== Protein abundance in Saccharomyces cerevisiae whole-cell lysate at 25 °C (1 to 219 of 3069) ==

Baker's yeast cultures were grown at 25 °C to mid-exponential phase and harvested as the unstressed reference for a heat-stress experiment. Whole-cell lysates were digested and measured by label-free mass spectrometry.

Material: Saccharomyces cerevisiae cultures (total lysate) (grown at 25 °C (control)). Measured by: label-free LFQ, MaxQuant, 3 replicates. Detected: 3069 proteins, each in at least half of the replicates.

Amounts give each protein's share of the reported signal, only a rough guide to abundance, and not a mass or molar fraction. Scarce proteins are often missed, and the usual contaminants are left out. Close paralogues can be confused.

ENO2 Enolase 2 [P00925]; 41000 ppm
TEF1 Elongation factor 1-alpha [P02994]; 33000 ppm
PDC1 Pyruvate decarboxylase isozyme 1 [P06169]; 32000 ppm
CDC19 Pyruvate kinase 1 [P00549]; 28000 ppm
FBA1 Fructose-bisphosphate aldolase [P14540]; 28000 ppm
SSB2 Ribosome-associated molecular chaperone SSB2 [P40150]; 24000 ppm
YEF3 Elongation factor 3A [P16521]; 19000 ppm
PGK1 Phosphoglycerate kinase [P00560]; 18000 ppm
TDH3 Glyceraldehyde-3-phosphate dehydrogenase 3 [P00359]; 17000 ppm
EFT1 Elongation factor 2 [P32324]; 16000 ppm
SSA2 Heat shock protein SSA2 [P10592]; 15000 ppm
GPM1 Phosphoglycerate mutase 1 [P00950]; 12000 ppm
RPS0A Small ribosomal subunit protein uS2A [P32905]; 11000 ppm
RPS1B Small ribosomal subunit protein eS1B [P23248]; 11000 ppm
RPS2 Small ribosomal subunit protein uS5 [P25443]; 9800 ppm
RPL4A Large ribosomal subunit protein uL4A [P10664]; 9100 ppm
RPL8B Large ribosomal subunit protein eL8B [P29453]; 8700 ppm
HSC82 ATP-dependent molecular chaperone HSC82 [P15108]; 8600 ppm
RPL5 Large ribosomal subunit protein uL18 [P26321]; 8400 ppm
RPS3 Small ribosomal subunit protein uS3 [P05750]; 8200 ppm
RPP0 Large ribosomal subunit protein uL10 [P05317]; 7900 ppm
TIF1 ATP-dependent RNA helicase eIF4A [P10081]; 7500 ppm
ILV5 Ketol-acid reductoisomerase, mitochondrial [P06168]; 7400 ppm
ADH1 Alcohol dehydrogenase 1 [P00330]; 7200 ppm
RPL10 Large ribosomal subunit protein uL16 [P41805]; 7200 ppm
ASC1 Small ribosomal subunit protein RACK1 [P38011]; 7000 ppm
PGI1 Glucose-6-phosphate isomerase [P12709]; 6700 ppm
TSA1 Peroxiredoxin TSA1 [P34760]; 6500 ppm
SSE1 Heat shock protein homolog SSE1 [P32589]; 6300 ppm
HXK2 Hexokinase-2 [P04807]; 6100 ppm
FAS1 Fatty acid synthase subunit beta [P07149]; 5900 ppm
AHP1 Peroxiredoxin AHP1 [P38013]; 5700 ppm
STM1 Suppressor protein STM1 [P39015]; 5400 ppm
ACT1 Actin [P60010]; 5300 ppm
PSA1 Mannose-1-phosphate guanyltransferase [P41940]; 5100 ppm
RPS7A Small ribosomal subunit protein eS7A [P26786]; 4600 ppm
RPL2B/RPL2A Large ribosomal subunit protein uL2B [P0CX46]; 4500 ppm
SSZ1 Ribosome-associated complex subunit SSZ1 [P38788]; 4400 ppm
RPS5 Small ribosomal subunit protein uS7 [P26783]; 4300 ppm
ATP2 ATP synthase subunit beta, mitochondrial [P00830]; 4300 ppm
GND1 6-phosphogluconate dehydrogenase, decarboxylating 1 [P38720]; 4200 ppm
URA2 Multifunctional protein URA2 [P07259]; 3900 ppm
TEF4 Elongation factor 1-gamma 2 [P36008]; 3700 ppm
RPL23B/RPL23A Large ribosomal subunit protein uL14B [P0CX42]; 3700 ppm
RPS27B/RPS27A Small ribosomal subunit protein eS27B [P38711]; 3600 ppm
VMA2 V-type proton ATPase subunit B [P16140]; 3600 ppm
RPS13 Small ribosomal subunit protein uS15 [P05756]; 3500 ppm
FAS2 Fatty acid synthase subunit alpha [P19097]; 3500 ppm
VMA1 V-type proton ATPase catalytic subunit A [P17255]; 3400 ppm
DED1 ATP-dependent RNA helicase DED1 [P06634]; 3300 ppm
TDH2 Glyceraldehyde-3-phosphate dehydrogenase 2 [P00358]; 3300 ppm
TPI1 Triosephosphate isomerase [P00942]; 3300 ppm
CYS3 Cystathionine gamma-lyase [P31373]; 3200 ppm
ALD6 Magnesium-activated aldehyde dehydrogenase, cytosolic [P54115]; 3100 ppm
RPL12B/RPL12A Large ribosomal subunit protein uL11B [P0CX54]; 3100 ppm
NOP56 Nucleolar protein 56 [Q12460]; 3000 ppm
IPP1 Inorganic pyrophosphatase [P00817]; 2900 ppm
CYS4 Cystathionine beta-synthase [P32582]; 2900 ppm
HSP26 Heat shock protein 26 [P15992]; 2900 ppm
CDC48 Cell division control protein 48 [P25694]; 2900 ppm
GDH1 NADP-specific glutamate dehydrogenase 1 [P07262]; 2700 ppm
RPS16B/RPS16A Small ribosomal subunit protein uS9B [P0CX52]; 2700 ppm
RPL31A Large ribosomal subunit protein eL31A [P0C2H8]; 2700 ppm
RPS19B/RPS19A Small ribosomal subunit protein eS19B [P07281]; 2600 ppm
RPL33A Large ribosomal subunit protein eL33A [P05744]; 2600 ppm
RPL7B/RPL7A Large ribosomal subunit protein uL30B [Q12213]; 2600 ppm
PAB1 Polyadenylate-binding protein, cytoplasmic and nuclear [P04147]; 2500 ppm
KRS1 Lysine--tRNA ligase, cytoplasmic [P15180]; 2500 ppm
RPS14B/RPS14A Small ribosomal subunit protein uS11B [P39516]; 2500 ppm
KAP123 Importin subunit beta-4 [P40069]; 2500 ppm
PMA1/PMA2 Plasma membrane ATPase 1 [P05030]; 2500 ppm
ACC1 Acetyl-CoA carboxylase [Q00955]; 2400 ppm
CDC60 Leucine--tRNA ligase, cytoplasmic [P26637]; 2400 ppm
ADE57 Bifunctional purine biosynthetic protein ADE5,7 [P07244]; 2300 ppm
RPP1A Large ribosomal subunit protein P1A [P05318]; 2300 ppm
SHM2 Serine hydroxymethyltransferase, cytosolic [P37291]; 2300 ppm
ILS1 Isoleucine--tRNA ligase, cytoplasmic [P09436]; 2300 ppm
EFB1 Elongation factor 1-beta [P32471]; 2300 ppm
SAH1 Adenosylhomocysteinase [P39954]; 2300 ppm
IMD3 Inosine-5'-monophosphate dehydrogenase 3 [P50095]; 2200 ppm
PFK1 ATP-dependent 6-phosphofructokinase subunit alpha [P16861]; 2200 ppm
RPL35B/RPL35A Large ribosomal subunit protein uL29B [P0CX85]; 2200 ppm
HSP60 Heat shock protein 60, mitochondrial [P19882]; 2200 ppm
SES1 Serine--tRNA ligase, cytoplasmic [P07284]; 2100 ppm
GUS1 Glutamate--tRNA ligase, cytoplasmic [P46655]; 2100 ppm
RPL3 Large ribosomal subunit protein uL3 [P14126]; 2100 ppm
PDI1 Protein disulfide-isomerase [P17967]; 2100 ppm
SSC1 Import motor subunit, mitochondrial [P0CS90]; 2100 ppm
ATP1 ATP synthase subunit alpha, mitochondrial [P07251]; 2000 ppm
GRS1 Glycine--tRNA ligase 1, mitochondrial [P38088]; 2000 ppm
ADE6 Phosphoribosylformylglycinamidine synthase [P38972]; 1900 ppm
POR1 Non-selective voltage-gated ion channel 1 [P04840]; 1900 ppm
RPS23B/RPS23A Small ribosomal subunit protein uS12B [P0CX30]; 1900 ppm
RPS8B/RPS8A Small ribosomal subunit protein eS8B [P0CX40]; 1900 ppm
YHR020W Putative proline--tRNA ligase YHR020W [P38708]; 1900 ppm
HYP2 Eukaryotic translation initiation factor 5A-1 [P23301]; 1900 ppm
ENO1 Enolase 1 [P00924]; 1800 ppm
OLA1 Obg-like ATPase 1 [P38219]; 1800 ppm
ADE17 Bifunctional purine biosynthesis protein ADE17 [P38009]; 1800 ppm
TMA19 Translationally-controlled tumor protein homolog [P35691]; 1800 ppm
TRR1 Thioredoxin reductase 1 [P29509]; 1800 ppm
UBA1 Ubiquitin-activating enzyme E1 1 [P22515]; 1800 ppm
THR4 Threonine synthase [P16120]; 1800 ppm
YHB1 Flavohemoprotein [P39676]; 1700 ppm
RPS10B/RPS10A Small ribosomal subunit protein eS10B [P46784]; 1700 ppm
COF1 Cofilin [Q03048]; 1700 ppm
HXK1 Hexokinase-1 [P04806]; 1700 ppm
TY1B-OL Transposon Ty1-OL Gag-Pol polyprotein [Q12273]; 1700 ppm
ALA1 Alanine--tRNA ligase, mitochondrial [P40825]; 1700 ppm
MET6 5-methyltetrahydropteroyltriglutamate--homocysteine methyltransferase [P05694]; 1600 ppm
RPL9A Large ribosomal subunit protein uL6A [P05738]; 1600 ppm
VAS1 Valine--tRNA ligase, mitochondrial [P07806]; 1600 ppm
MMF1 Protein MMF1, mitochondrial [P40185]; 1600 ppm
RPS22B/RPS22A Small ribosomal subunit protein uS8B [Q3E7Y3]; 1600 ppm
PIL1 Sphingolipid long chain base-responsive protein PIL1 [P53252]; 1600 ppm
CPR1 Peptidyl-prolyl cis-trans isomerase [P14832]; 1600 ppm
ZUO1 Zuotin [P32527]; 1600 ppm
ILV3 Dihydroxy-acid dehydratase, mitochondrial [P39522]; 1600 ppm
SUB2 ATP-dependent RNA helicase SUB2 [Q07478]; 1500 ppm
CBF5 H/ACA ribonucleoprotein complex subunit CBF5 [P33322]; 1500 ppm
ADO1 Adenosine kinase [P47143]; 1500 ppm
GUA1 GMP synthase [glutamine-hydrolyzing] [P38625]; 1500 ppm
FRS1 Phenylalanine--tRNA ligase beta subunit [P15624]; 1500 ppm
NOP58 Nucleolar protein 58 [Q12499]; 1500 ppm
ERG13 Hydroxymethylglutaryl-CoA synthase [P54839]; 1500 ppm
TRP5 Tryptophan synthase [P00931]; 1400 ppm
TDH1 Glyceraldehyde-3-phosphate dehydrogenase 1 [P00360]; 1400 ppm
URA1 Dihydroorotate dehydrogenase (fumarate) [P28272]; 1400 ppm
GCN1 eIF-2-alpha kinase activator GCN1 [P33892]; 1400 ppm
ARO4 Phospho-2-dehydro-3-deoxyheptonate aldolase, tyrosine-inhibited [P32449]; 1400 ppm
LYS21 Homocitrate synthase, mitochondrial [Q12122]; 1400 ppm
ADE3 C-1-tetrahydrofolate synthase, cytoplasmic [P07245]; 1400 ppm
SSA1 Heat shock protein SSA1 [P10591]; 1400 ppm
ACO1 Aconitate hydratase, mitochondrial [P19414]; 1400 ppm
NEW1 [NU+] prion formation protein 1 [Q08972]; 1400 ppm
KAR2 Endoplasmic reticulum chaperone BiP [P16474]; 1400 ppm
APA1 Protein APA1 [P16550]; 1400 ppm
ARO8 Aromatic/aminoadipate aminotransferase 1 [P53090]; 1400 ppm
HOM6 Homoserine dehydrogenase [P31116]; 1400 ppm
DPS1 Aspartate--tRNA ligase, cytoplasmic [P04802]; 1300 ppm
TKL1 Transketolase 1 [P23254]; 1300 ppm
SSB1 Ribosome-associated molecular chaperone SSB1 [P11484]; 1300 ppm
RPL14A Large ribosomal subunit protein eL14A [P36105]; 1300 ppm
FRS2 Phenylalanine--tRNA ligase alpha subunit [P15625]; 1300 ppm
TYS1 Tyrosine--tRNA ligase, cytoplasmic [P36421]; 1300 ppm
DED81 Asparagine--tRNA ligase, cytoplasmic [P38707]; 1300 ppm
RPS7B Small ribosomal subunit protein eS7B [P48164]; 1300 ppm
HSP104 Heat shock protein 104 [P31539]; 1300 ppm
CLU1 Clustered mitochondria protein 1 [Q03690]; 1200 ppm
HIS4 Histidine biosynthesis trifunctional protein [P00815]; 1200 ppm
YDR341C Arginine--tRNA ligase, cytoplasmic [Q05506]; 1200 ppm
SAM1 S-adenosylmethionine synthase 1 [P10659]; 1200 ppm
MIR1 Mitochondrial phosphate carrier protein [P23641]; 1200 ppm
BMH1 Protein BMH1 [P29311]; 1200 ppm
GLY1 Low specificity L-threonine aldolase [P37303]; 1200 ppm
RPL38 Large ribosomal subunit protein eL38 [P49167]; 1200 ppm
RPS15 Small ribosomal subunit protein uS19 [Q01855]; 1200 ppm
EGD1 Nascent polypeptide-associated complex subunit beta-1 [Q02642]; 1200 ppm
ARC1 tRNA-aminoacylation cofactor ARC1 [P46672]; 1200 ppm
BAT1 Branched-chain-amino-acid aminotransferase, mitochondrial [P38891]; 1200 ppm
ASN2 Asparagine synthetase [glutamine-hydrolyzing] 2 [P49090]; 1200 ppm
RPP1B Large ribosomal subunit protein P1B [P10622]; 1100 ppm
CHC1 Clathrin heavy chain [P22137]; 1100 ppm
HTB2/HTB1 Histone H2B.2 [P02294]; 1100 ppm
OYE2 NADPH dehydrogenase 2 [Q03558]; 1100 ppm
PEP4 Saccharopepsin [P07267]; 1100 ppm
SNU13 13 kDa ribonucleoprotein-associated protein [P39990]; 1100 ppm
RPL22A Large ribosomal subunit protein eL22A [P05749]; 1000 ppm
VMA5 V-type proton ATPase subunit C [P31412]; 1000 ppm
TUB2 Tubulin beta chain [P02557]; 1000 ppm
VMA4 V-type proton ATPase subunit E [P22203]; 1000 ppm
ARO1 Pentafunctional AROM polypeptide [P08566]; 1000 ppm
STI1 Heat shock protein STI1 [P15705]; 1000 ppm
YNL134C Uncharacterized protein YNL134C [P53912]; 1000 ppm
RPL8A Large ribosomal subunit protein eL8A [P17076]; 990 ppm
SEC21 Coatomer subunit gamma [P32074]; 980 ppm
CCT8 T-complex protein 1 subunit theta [P47079]; 970 ppm
ERG10 Acetyl-CoA acetyltransferase [P41338]; 970 ppm
MES1 Methionine--tRNA ligase, cytoplasmic [P00958]; 960 ppm
SEC53 Phosphomannomutase [P07283]; 960 ppm
RNR2 Ribonucleoside-diphosphate reductase small chain 1 [P09938]; 950 ppm
RPS21A Small ribosomal subunit protein eS21A [P0C0V8]; 950 ppm
SCP160 Protein SCP160 [P06105]; 940 ppm
ACS2 Acetyl-coenzyme A synthetase 2 [P52910]; 930 ppm
RPL30 Large ribosomal subunit protein eL30 [P14120]; 920 ppm
DBP2 ATP-dependent RNA helicase DBP2 [P24783]; 910 ppm
RPL17B Large ribosomal subunit protein uL22B [P46990]; 890 ppm
SRO9 RNA-binding protein SRO9 [P25567]; 880 ppm
FRD1 Fumarate reductase 1 [P32614]; 880 ppm
RPS17B/RPS17A Small ribosomal subunit protein eS17B [P14127]; 880 ppm
QCR2 Cytochrome b-c1 complex subunit 2, mitochondrial [P07257]; 870 ppm
RPS12 Small ribosomal subunit protein eS12 [P48589]; 870 ppm
SEC14 SEC14 cytosolic factor [P24280]; 840 ppm
DUG1 Cys-Gly metallodipeptidase DUG1 [P43616]; 840 ppm
RPL33B Large ribosomal subunit protein eL33B [P41056]; 830 ppm
MDH1 Malate dehydrogenase, mitochondrial [P17505]; 830 ppm
SUP45 Eukaryotic peptide chain release factor subunit 1 [P12385]; 830 ppm
PFK2 ATP-dependent 6-phosphofructokinase subunit beta [P16862]; 820 ppm
CIT1 Citrate synthase, mitochondrial [P00890]; 810 ppm
ERG6 Sterol 24-C-methyltransferase ERG6 [P25087]; 810 ppm
GLT1 Glutamate synthase [NADH] [Q12680]; 810 ppm
LIA1 Deoxyhypusine hydroxylase [P47120]; 800 ppm
RPG1 Eukaryotic translation initiation factor 3 subunit A [P38249]; 800 ppm
NCP1 NADPH--cytochrome P450 reductase [P16603]; 800 ppm
ADK1 Adenylate kinase [P07170]; 790 ppm
SER1 Phosphoserine aminotransferase [P33330]; 790 ppm
LSP1 Sphingolipid long chain base-responsive protein LSP1 [Q12230]; 780 ppm
YDL124W NADPH-dependent alpha-keto amide reductase [Q07551]; 780 ppm
SUI3 Eukaryotic translation initiation factor 2 subunit beta [P09064]; 780 ppm
GLK1 Glucokinase-1 [P17709]; 770 ppm
LEU1 3-isopropylmalate dehydratase [P07264]; 770 ppm
TUB1 Tubulin alpha-1 chain [P09733]; 770 ppm
GPP1 Glycerol-1-phosphate phosphohydrolase 1 [P41277]; 760 ppm
PET9 ADP,ATP carrier protein 2 [P18239]; 760 ppm
HTS1 Histidine--tRNA ligase, mitochondrial [P07263]; 740 ppm
SRV2 Adenylyl cyclase-associated protein [P17555]; 740 ppm
RPL1B/RPL1A Large ribosomal subunit protein uL1B [P0CX44]; 740 ppm
TOM40 Mitochondrial import receptor subunit TOM40 [P23644]; 740 ppm
VMA6 V-type proton ATPase subunit d [P32366]; 740 ppm

Glycolytic and fermentative enzymes such as enolase 2, pyruvate decarboxylase 1, pyruvate kinase, aldolase and GAPDH rank at the top, alongside translation elongation factors and many ribosomal proteins. This is expected for yeast fermenting glucose. Constitutive chaperones such as SSB2, SSA2 and HSC82 are also among the most abundant proteins.